# Sus scrofa CHCHD10 – coiled-coil-helix-coiled-coil-helix domain containing 10

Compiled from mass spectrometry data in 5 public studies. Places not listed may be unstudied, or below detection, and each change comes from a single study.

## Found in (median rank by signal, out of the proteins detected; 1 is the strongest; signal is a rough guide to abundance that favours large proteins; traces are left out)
- left atrium [#650 of 5200 (1 study)]
- left ventricle [#720 of 5000 (1 study)]
- right ventricle [#830 of 5000 (1 study)]
- right atrium [#870 of 5200 (1 study)]
- longissimus dorsi muscle [#1000 of 5100 (1 study)]
- skeletal muscle [#470 of 780 (1 study)]
- heart left ventricle [#1200 of 3500 (1 study)]
- pancreas [#3900 of 6900 (1 study)]

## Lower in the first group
- longissimus dorsi muscle of small-body Lijiang pigs | 6 months vs 0 months old, small-body Lijiang pigs | 1.9× (n=3)